**Danio rerio Guanine nucleotide-binding protein (G protein), alpha-activating activity polypeptide O, b (gnao1b) [Q6P967]**

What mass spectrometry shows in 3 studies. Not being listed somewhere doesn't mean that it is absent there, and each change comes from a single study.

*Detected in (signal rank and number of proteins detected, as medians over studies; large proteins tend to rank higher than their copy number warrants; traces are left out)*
• eye | no. 1000 of 2700 (1 study)
• larval trunk | no. 3400 of 5700 (1 study)

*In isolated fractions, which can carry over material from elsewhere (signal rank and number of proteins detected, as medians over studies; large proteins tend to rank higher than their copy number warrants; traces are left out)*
• brain, myelin | no. 77 of 480 (1 study)